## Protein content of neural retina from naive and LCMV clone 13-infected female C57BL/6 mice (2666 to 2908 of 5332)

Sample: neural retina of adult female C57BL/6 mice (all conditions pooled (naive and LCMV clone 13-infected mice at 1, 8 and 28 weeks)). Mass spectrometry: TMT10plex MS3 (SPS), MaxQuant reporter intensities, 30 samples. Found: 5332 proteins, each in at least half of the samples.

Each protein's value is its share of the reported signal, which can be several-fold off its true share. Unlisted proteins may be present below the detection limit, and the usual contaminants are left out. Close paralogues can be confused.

| gene | amount (ppm) |
| --- | --- |
| Cdc23 | 24 |
| Pcbd2 | 24 |
| Emb | 24 |
| Nub1 | 24 |
| Flii | 24 |
| Pcbp4 | 24 |
| Gnl2 | 24 |
| Ankrd46 | 24 |
| Braf/Raf1 | 24 |
| Ube2f | 24 |
| Pcyt1a | 24 |
| Rsbn1 | 24 |
| Map2k2 | 24 |
| Gale | 24 |
| Sec63 | 24 |
| Sntb2 | 24 |
| Tpp1 | 24 |
| Exoc3 | 24 |
| Wipi2 | 24 |
| Parn | 24 |
| Lman2l | 24 |
| Stxbp6 | 24 |
| Ecsit | 24 |
| Ramac | 24 |
| Cdhr1 | 24 |
| Dcun1d2 | 24 |
| Scarb2 | 24 |
| Bpgm | 24 |
| Slc14a1 | 24 |
| Uckl1 | 24 |
| Rimoc1 | 24 |
| Ndufv3 | 24 |
| Eif2b2 | 24 |
| Ssr4 | 23 |
| Echdc1 | 23 |
| Otud7b | 23 |
| Nqo2 | 23 |
| Ubr1 | 23 |
| Slc25a1 | 23 |
| Emc3 | 23 |
| Rab4b | 23 |
| Smarcd2 | 23 |
| Erich5 | 23 |
| Cnot3 | 23 |
| Wasl | 23 |
| Nova1 | 23 |
| Dad1 | 23 |
| Tnpo2 | 23 |
| Grip1 | 23 |
| Rab24 | 23 |
| Phf6 | 23 |
| Pmpcb | 23 |
| Ark2n | 23 |
| Nup88 | 23 |
| Atp2c1 | 23 |
| Camsap1 | 23 |
| Homer1 | 23 |
| Gpsm1 | 23 |
| Trim33 | 23 |
| Ubxn1 | 23 |
| Ptrh2 | 23 |
| Vcam1 | 23 |
| Znf532 | 23 |
| Mrpl12 | 23 |
| Kcnab2 | 23 |
| Clpb | 23 |
| Vrk3 | 23 |
| Smc1b | 23 |
| Cd2bp2 | 23 |
| Tamm41 | 23 |
| Ufsp2 | 23 |
| Sh3bgrl2 | 23 |
| Exoc4 | 23 |
| Avl9 | 23 |
| Gnai1 | 23 |
| Armt1 | 23 |
| Morf4l1 | 22 |
| Lama2 | 22 |
| Rnf214 | 22 |
| Slc6a6 | 22 |
| Taco1 | 22 |
| Wtap | 22 |
| Marcksl1 | 22 |
| Gclm | 22 |
| Ube4b | 22 |
| Atp13a1 | 22 |
| Naa25 | 22 |
| Q3TQI7 | 22 |
| Fam98a | 22 |
| Hnmt | 22 |
| Csnk1g3 | 22 |
| Rbm27 | 22 |
| Yars2 | 22 |
| Apoe | 22 |
| Aqr | 22 |
| Farp1 | 22 |
| Gria3 | 22 |
| Pdzd8 | 22 |
| Stx1a | 22 |
| Phf5a | 22 |
| Washc2 | 22 |
| Eps8 | 22 |
| Prpf40b | 22 |
| Purg | 22 |
| Sumo1 | 22 |
| L1cam | 22 |
| Timm9 | 22 |
| Nxnl1 | 22 |
| Bcs1l | 22 |
| Kbtbd11 | 22 |
| Engase | 22 |
| Pex14 | 22 |
| Sephs2 | 22 |
| Agfg1 | 22 |
| Snrpg | 22 |
| Gabbr1 | 22 |
| Gcc2 | 22 |
| Prxl2b | 22 |
| Mtnd4 | 21 |
| Surf4 | 21 |
| Rasgrf2 | 21 |
| Slc25a35 | 21 |
| Man2c1 | 21 |
| Ethe1 | 21 |
| Hexim1 | 21 |
| Mapk15 | 21 |
| Armc1 | 21 |
| Neo1 | 21 |
| Sbf1 | 21 |
| Tm9sf4 | 21 |
| Timm13 | 21 |
| Lhpp | 21 |
| Acads | 21 |
| Rwdd1 | 21 |
| Tnks1bp1 | 21 |
| Evl | 21 |
| Gabrb3 | 21 |
| Zcchc8 | 21 |
| Rab23 | 21 |
| H2-D1/H2-L | 21 |
| Ttc39c | 21 |
| Ppil2 | 21 |
| Hycc2 | 21 |
| Vps11 | 21 |
| Srpra | 21 |
| Dr1 | 21 |
| Folr1 | 21 |
| Usp15 | 21 |
| Pcp4l1 | 21 |
| Fah | 21 |
| Cstf2t | 21 |
| Cryzl1 | 21 |
| Dmap1 | 21 |
| Tmem11 | 21 |
| Pacsin3 | 21 |
| Erbin | 21 |
| Map2k7 | 21 |
| Atp6v1g2 | 21 |
| Phf8 | 21 |
| Amdhd2 | 21 |
| Cacna2d4 | 21 |
| Trarg1 | 21 |
| Tp53bp1 | 21 |
| Kyat3 | 21 |
| Gpkow | 21 |
| Egflam | 20 |
| Plin3 | 20 |
| Cyria | 20 |
| Cbr4 | 20 |
| Ube2z | 20 |
| Ca8 | 20 |
| Ankrd33b | 20 |
| Tprg1l | 20 |
| Rock1 | 20 |
| Hmga2 | 20 |
| Hydin | 20 |
| Ptcd3 | 20 |
| Psmb8 | 20 |
| Sorl1 | 20 |
| Pdcd4 | 20 |
| Npc1 | 20 |
| Crabp1 | 20 |
| Dhx8 | 20 |
| Rybp | 20 |
| Nup37 | 20 |
| Tbcel | 20 |
| Eef1akmt2 | 20 |
| Usp11 | 20 |
| Yme1l1 | 20 |
| Dbt | 20 |
| Uqcc1 | 20 |
| Znf22 | 20 |
| Taf6 | 20 |
| Leo1 | 20 |
| Slc18a3 | 20 |
| Wnk2 | 20 |
| Armh3 | 20 |
| Tmem230 | 20 |
| Xab2 | 20 |
| Pak1ip1 | 20 |
| Mad1l1 | 20 |
| Them6 | 20 |
| Chmp5 | 20 |
| Tmem109 | 20 |
| Abca5 | 20 |
| Kpna3 | 20 |
| Iws1 | 20 |
| Mia2 | 20 |
| Mturn | 20 |
| Gulo | 20 |
| Exosc1 | 20 |
| Spire1 | 20 |
| Mef2d | 20 |
| Frmd5 | 20 |
| Vps53 | 20 |
| Rab4a | 20 |
| Fam162a | 20 |
| Gga1 | 20 |
| Arfip2 | 20 |
| Cast | 20 |
| Hip1 | 20 |
| Plcl1 | 20 |
| Ppig | 19 |
| Atp8a1 | 19 |
| Parva | 19 |
| Spcs2 | 19 |
| Ctnnd2 | 19 |
| Mrps26 | 19 |
| Adh1 | 19 |
| Tuba8 | 19 |
| Arhgap26 | 19 |
| Plekho2 | 19 |
| V-AKT | 19 |
| Ndrg4 | 19 |
| Arl2 | 19 |
| Pigk | 19 |
| Dab2ip | 19 |
| Araf | 19 |
| Kifap3 | 19 |
| Cnbp | 19 |
| Ppp3cc | 19 |
| Esyt1 | 19 |
| Bcr | 19 |